## Uap1l1 UDP-N-acetylhexosamine pyrophosphorylase-like protein 1, Mus musculus (entries 1 to 227 of 455)

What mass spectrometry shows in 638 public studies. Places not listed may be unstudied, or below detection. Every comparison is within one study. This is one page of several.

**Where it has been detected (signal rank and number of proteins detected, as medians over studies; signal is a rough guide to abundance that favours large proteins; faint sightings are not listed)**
- nucleus pulposus [no. 110 of 4300 (1 study)]
- iKras PDAC cells [no. 140 of 5100 (1 study)]
- reprogrammed hepatocytes [no. 150 of 3800 (1 study)]
- preosteoclasts [no. 200 of 5600 (1 study)]
- B16 cells [no. 230 of 5600 (1 study)]
- macrophages [no. 260 of 5500 (2 studies, 230 to 280)]
- gonadal white adipocytes [no. 330 of 7600 (1 study)]
- bone marrow-derived macrophages [no. 230 of 3600 (13 studies, middle half 150 to 270)]
- BV-2 cells [no. 310 of 6000 (5 studies, 220 to 500)]
- lymph node fibroblastic reticular cells [no. 230 of 2800 (1 study)]
- immortalized macrophages [no. 270 of 3400 (2 studies, 210 to 340)]
- IMG microglial cells [no. 420 of 7700 (2 studies, 400 to 450)]
- C2C12 cells [no. 380 of 6100 (2 studies, 270 to 490)]
- osteoclasts [no. 290 of 3400 (1 study)]
- AML12 cells [no. 310 of 4100 (3 studies, 310 to 430)]
- Hoxb8-derived macrophages [no. 350 of 5100 (2 studies, 230 to 470)]
- cancer-associated fibroblasts [no. 370 of 5500 (1 study)]
- liver endothelial cells [no. 330 of 4100 (1 study)]
- peritoneal mast cells [no. 350 of 4700 (1 study)]
- N9 microglia [no. 410 of 6300 (1 study)]
- immortalized bone marrow-derived macrophages [no. 360 of 4400 (5 studies, 340 to 1200)]
- alveolar type 2 cells [no. 340 of 3700 (1 study)]
- bone marrow-derived macrophages (Mus musculus with Mycobacterium avium) [no. 260 of 2100 (1 study)]
- cultured microglia [no. 480 of 7000 (1 study)]
- liver sinusoidal endothelial cells [no. 460 of 6500 (1 study)]
- NIH-3T3 cells [no. 380 of 4300 (9 studies, middle half 340 to 490)]
- B16-F10 cells [no. 520 of 7400 (1 study)]
- 3T3-L1 adipocytes [no. 340 of 3000 (1 study)]
- MC3T3 cells [no. 140 of 480 (1 study)]
- bEnd.3 cells [no. 490 of 5300 (2 studies, 420 to 570)]
- pancreatic cancer cells [no. 580 of 7100 (1 study)]
- Hoxb8-derived neutrophils [no. 440 of 3900 (1 study)]
- BMA3.1A7 cells [no. 530 of 5500 (1 study)]
- podocytes [no. 620 of 7400 (1 study)]
- skin fibroblasts [no. 570 of 5400 (1 study)]
- bone marrow-derived dendritic cells (Mus musculus with Murine coronavirus) [no. 400 of 2600 (1 study)]
- Hoxb8 progenitor cells [no. 540 of 4800 (1 study)]
- microglia [no. 590 of 5600 (10 studies, middle half 490 to 990)]
- AML cells [no. 590 of 5600 (1 study)]
- RIL-175 cells [no. 370 of 1900 (1 study)]
- spinal cord macrophages [no. 770 of 8400 (1 study)]
- bone marrow neutrophils [no. 540 of 3700 (4 studies, 440 to 640)]
- hepatoma cells [no. 830 of 8600 (1 study)]
- kidney tubules [no. 700 of 6100 (2 studies, 580 to 820)]
- RAW264.7 cells [no. 590 of 3800 (6 studies, 540 to 1900)]
- J774A.1 cells [no. 770 of 5900 (1 study)]
- forearm bone [no. 820 of 6400 (1 study)]
- lung neutrophils [no. 660 of 4000 (2 studies, 590 to 740)]
- monocytic MDSCs [no. 450 of 1900 (1 study)]
- MH22a cells [no. 850 of 6300 (1 study)]
- kidney (Mus musculus with Mouse kidney parvovirus) [no. 490 of 2100 (1 study)]
- femur [no. 860 of 6200 (1 study)]
- lung fibroblasts [no. 920 of 7100 (1 study)]
- kidney [no. 790 of 5100 (27 studies, middle half 660 to 940)]
- MIN6 cells [no. 840 of 5600 (2 studies, 270 to 1400)]
- splenic red pulp macrophages [no. 900 of 6400 (1 study)]
- pelvis [no. 890 of 6100 (1 study)]
- pancreatic islets [no. 870 of 5700 (6 studies, 370 to 1600)]
- calvaria [no. 780 of 4600 (1 study)]
- dorsal root ganglion macrophages [no. 500 of 1900 (1 study)]
- mast cells [no. 950 of 6600 (1 study)]
- peripheral nerve [no. 640 of 2900 (1 study)]
- type II pneumocytes [no. 480 of 1600 (1 study)]
- CGR8 cells [no. 920 of 6000 (1 study)]
- pancreas [no. 990 of 7000 (3 studies, 870 to 1700)]
- ML-1 cells [no. 1000 of 7000 (1 study)]
- bone marrow-derived dendritic cells [no. 660 of 2900 (2 studies, 470 to 860)]
- embryonic fibroblasts [no. 880 of 5000 (25 studies, middle half 580 to 1100)]
- cortical astrocytes [no. 1100 of 6500 (1 study)]
- CLU177 cells [no. 850 of 4100 (1 study)]
- spleen [no. 1100 of 6300 (12 studies, middle half 860 to 1400)]
- fibroblasts [no. 1100 of 6400 (2 studies, 850 to 1300)]
- astrocytes [no. 1100 of 6800 (2 studies, 280 to 2000)]
- posterior presomitic mesoderm [no. 1200 of 7400 (1 study)]
- pluripotent stem cells [no. 1200 of 7000 (1 study)]
- tenocytes [no. 1100 of 6200 (1 study)]
- cardiac endothelial cells [no. 640 of 2100 (1 study)]
- hematopoietic stem cells [no. 550 of 1500 (3 studies, 470 to 1800)]
- sciatic nerve [no. 1000 of 5500 (6 studies, 700 to 1700)]
- glomerulus [no. 1000 of 5100 (4 studies, 620 to 1900)]
- LLC cells [no. 1000 of 5500 (1 study)]
- TtT/GF cells [no. 640 of 2000 (1 study)]
- alveolar macrophages [no. 910 of 4000 (1 study)]
- pancreatic cancer organoids [no. 1000 of 5100 (1 study)]
- Hoxb8-FL cells [no. 740 of 2600 (1 study)]
- visceral adipose tissue [no. 1200 of 6300 (2 studies, 1100 to 1200)]
- small intestine [no. 1200 of 6900 (1 study)]
- peritoneal macrophages [no. 1200 of 6800 (1 study)]
- pulmonary artery smooth muscle cells [no. 700 of 2200 (1 study)]
- small cell lung cancer cells [no. 1100 of 5700 (1 study)]
- C2C12 myoblasts [no. 630 of 1700 (1 study)]
- intestine [no. 1200 of 6000 (4 studies, 480 to 1400)]
- hematopoietic progenitor cells [no. 1300 of 6600 (1 study)]
- cortical cultures [no. 1000 of 4200 (1 study)]
- blastocyst [no. 1000 of 4300 (4 studies, 570 to 1500)]
- spermatocytes [no. 1300 of 7000 (1 study)]
- lung tumor [no. 1100 of 5000 (2 studies, 170 to 2100)]
- subcutaneous adipose tissue [no. 1200 of 6200 (2 studies, 800 to 1700)]
- Pfa1 cells [no. 1000 of 4100 (1 study)]
- blood progenitor cells [no. 1400 of 8300 (1 study)]
- jejunum [no. 960 of 3600 (3 studies, 350 to 960)]
- bone marrow inflammatory monocytes [no. 1300 of 6700 (1 study)]
- calvarial osteoblasts [no. 1100 of 4800 (1 study)]
- pancreatic beta cells [no. 850 of 2700 (2 studies, 390 to 1300)]
- lung tumor-derived cells [no. 690 of 1800 (1 study)]
- pericytes [no. 1200 of 5000 (1 study)]
- cortical projection neurons [no. 630 of 1400 (1 study)]
- Y1 cells [no. 980 of 3400 (1 study)]
- bone marrow monocytes [no. 1100 of 4100 (1 study)]
- B cells [no. 1300 of 6000 (3 studies, 1000 to 2000)]
- ileum [no. 1300 of 6100 (1 study)]
- cochlea [no. 610 of 1300 (1 study)]
- thalamus [no. 1600 of 8800 (1 study)]
- lung [no. 1300 of 5400 (20 studies, middle half 1000 to 1500)]
- leukemia stem cells [no. 1300 of 6100 (2 studies, 680 to 2000)]
- cortical cultures (Mus musculus with Human alphaherpesvirus 1) [no. 1100 of 4100 (1 study)]
- neuroblastoma tumor [no. 1600 of 8200 (2 studies, 900 to 2300)]
- skin [no. 900 of 2600 (4 studies, 580 to 2200)]
- intestinal crypts [no. 1100 of 4100 (1 study)]
- epididymal white adipose tissue [no. 1200 of 4600 (4 studies, 640 to 2700)]
- anterior presomitic mesoderm [no. 1600 of 7500 (1 study)]
- activated B cells [no. 1600 of 7800 (2 studies, 840 to 2300)]
- subcutaneous white adipose tissue [no. 1400 of 5900 (2 studies, 840 to 2000)]
- MEF cells [no. 1300 of 5100 (1 study)]
- spermatogonia [no. 1400 of 5900 (2 studies, 1100 to 1700)]
- primary myoblasts [no. 1400 of 6000 (1 study)]
- glomeruli [no. 1800 of 9700 (1 study)]
- C2C12 myotubes [no. 1100 of 3800 (3 studies, 1100 to 1700)]
- stomach [no. 1600 of 7700 (3 studies, 1400 to 2200)]
- Hepa 1-6 cells [no. 1500 of 6100 (2 studies, 840 to 2100)]
- hepatocellular carcinoma tumor [no. 630 of 1100 (1 study)]
- LM3 cells [no. 1400 of 5800 (1 study)]
- γδT17 cells [no. 1500 of 6100 (1 study)]
- peritoneal exudate cells [no. 1300 of 4700 (1 study)]
- spleen B cells [no. 1500 of 5900 (2 studies)]
- midbrain [no. 1400 of 5100 (1 study)]
- Ba/F3 cells [no. 1400 of 4900 (3 studies, 620 to 1500)]
- MPC3 cells [no. 1000 of 2500 (1 study)]
- forebrain [no. 1800 of 7600 (1 study)]
- aortic root [no. 1000 of 2400 (1 study)]
- gastruloids [no. 1500 of 5000 (1 study)]
- somites [no. 1800 of 7500 (1 study)]
- thoracic aorta [no. 1900 of 7900 (1 study)]
- ovary [no. 1700 of 6900 (2 studies, 1500 to 2000)]
- distal colon [no. 1600 of 6000 (1 study)]
- RAW264.7 cells (Mus musculus with Streptococcus suis) [no. 1100 of 2800 (1 study)]
- kidney cortex [no. 890 of 1700 (2 studies, 610 to 1200)]
- nucleus accumbens [no. 1600 of 5400 (1 study)]
- synovial fluid [no. 960 of 2000 (1 study)]
- natural killer cells [no. 1500 of 4600 (2 studies, 850 to 2100)]
- aorta [no. 1400 of 4000 (4 studies, 990 to 1900)]
- blood myeloid cells [no. 1700 of 6000 (1 study)]
- liver-recruited macrophages [no. 1500 of 4600 (1 study)]
- left atrium [no. 1700 of 5500 (1 study)]
- morula [no. 1300 of 3300 (3 studies, 1100 to 1400)]
- bone marrow [no. 1500 of 4400 (4 studies, 1200 to 1600)]
- circle of Willis [no. 1400 of 4000 (1 study)]
- diaphragm [no. 1800 of 6100 (1 study)]
- proximal colon [no. 1800 of 5900 (1 study)]
- blood plasma [no. 950 of 1700 (2 studies, 580 to 1300)]
- preMegE bone marrow progenitors [no. 1500 of 4200 (1 study)]
- spinal cord stem cell cultures [no. 1600 of 4900 (1 study)]
- paw skin [no. 1900 of 6900 (2 studies, 1600 to 2300)]
- EpH4 cells [no. 1000 of 1800 (1 study)]
- soleus muscle [no. 1600 of 4500 (6 studies, 1300 to 1700)]
- testis [no. 1800 of 5500 (8 studies, middle half 1500 to 2300)]
- aortic arch [no. 1100 of 1900 (2 studies, 850 to 1300)]
- lung adenocarcinoma cells [no. 1800 of 5500 (1 study)]
- intestinal organoids [no. 1600 of 4600 (3 studies, 1600 to 1800)]
- renal proximal tubule cells [no. 1100 of 2000 (1 study)]
- NCU10K cells [no. 1500 of 3600 (1 study)]
- 8-cell embryo [no. 1500 of 3900 (2 studies, 1400 to 1700)]
- mIMCD-3 cells [no. 1800 of 5100 (2 studies, 1600 to 1900)]
- quadriceps muscle [no. 1600 of 4200 (2 studies, 1300 to 1900)]
- kidney glomerulus [no. 2300 of 8800 (1 study)]
- cortex [no. 1800 of 5400 (2 studies, 1000 to 2700)]
- cecum [no. 1600 of 4200 (1 study)]
- small intestine epithelium [no. 1600 of 4200 (2 studies, 590 to 2700)]
- urine [no. 1100 of 2000 (1 study)]
- kidney abscess (Mus musculus with Staphylococcus aureus) [no. 1200 of 2100 (1 study)]
- primary neurons [no. 2400 of 9200 (1 study)]
- lens fiber cells [no. 1200 of 2300 (1 study)]
- adipose tissue [no. 2100 of 6500 (1 study)]
- hippocampal neurons [no. 2200 of 7300 (2 studies, 1600 to 2900)]
- large intestine [no. 2200 of 7300 (1 study)]
- cerebrospinal fluid [no. 1200 of 1900 (3 studies, 1100 to 1500)]
- granulosa cells [no. 1500 of 3200 (1 study)]
- induced regulatory T cells [no. 1700 of 3800 (1 study)]
- T cells [no. 2100 of 6100 (3 studies, 2000 to 3700)]
- colon epithelial cells [no. 2200 of 6800 (3 studies, 1400 to 2600)]
- preCFU-E bone marrow progenitors [no. 1800 of 4400 (1 study)]
- thymus [no. 2400 of 7800 (3 studies, 2200 to 2500)]
- sublingual gland [no. 1700 of 3900 (1 study)]
- ear dermis [no. 1200 of 2000 (1 study)]
- gonadal adipose tissue [no. 2200 of 6400 (1 study)]
- KPK cells [no. 1700 of 3700 (1 study)]
- liver [no. 2100 of 5300 (64 studies, middle half 1700 to 2600)]
- submandibular gland [no. 1800 of 3900 (1 study)]
- E0771 cells [no. 2200 of 6000 (1 study)]
- embryonic stem cells [no. 2000 of 5100 (22 studies, middle half 1700 to 2500)]
- muscle [no. 1700 of 3500 (2 studies, 1200 to 2100)]
- marginal zone B cells [no. 2000 of 4900 (1 study)]
- splenic marginal zone B cells [no. 2000 of 4900 (1 study)]
- brain endothelial cells [no. 2000 of 4900 (4 studies, 1500 to 2800)]
- blood basophils [no. 1700 of 3700 (1 study)]
- saliva [no. 1500 of 2700 (1 study)]
- late 2-cell embryo [no. 2100 of 5200 (2 studies, 2000 to 2200)]
- dorsal root ganglion [no. 2600 of 7900 (3 studies, 2600 to 2700)]
- brown adipose tissue [no. 2300 of 6000 (5 studies, 1800 to 2800)]
- neural stem cells [no. 1800 of 3600 (2 studies, 1700 to 1900)]
- spleen T cells [no. 1700 of 3300 (1 study)]
- lineage-negative bone marrow cells [no. 1900 of 4000 (1 study)]
- Th17 cells [no. 2300 of 6000 (1 study)]
- intestinal epithelial cells [no. 2600 of 7300 (1 study)]
- skeletal muscle [no. 1900 of 3800 (7 studies, 390 to 3000)]
- colon [no. 1900 of 3900 (9 studies, middle half 1500 to 2100)]
- forepaw [no. 1800 of 3500 (1 study)]
- hypothalamus [no. 2500 of 6200 (6 studies, 1200 to 2700)]
- brain [no. 2400 of 5900 (31 studies, middle half 2000 to 2700)]
- CD4+ T cells [no. 2700 of 7100 (7 studies, 1600 to 4100)]
- NSC-34 cells [no. 2500 of 6300 (1 study)]
- late 1-cell embryo [no. 2300 of 5200 (2 studies, 2300 to 2400)]
- cerebral cortex [no. 2700 of 6800 (7 studies, 1300 to 3300)]
- gastrocnemius muscle [no. 2100 of 4100 (3 studies, 1800 to 2300)]
- left ventricle [no. 2300 of 4900 (4 studies, 2200 to 2500)]
- naive CD4+ T cells [no. 2000 of 3800 (3 studies, 1100 to 2100)]
- tendon [no. 1800 of 3000 (2 studies, 1500 to 2000)]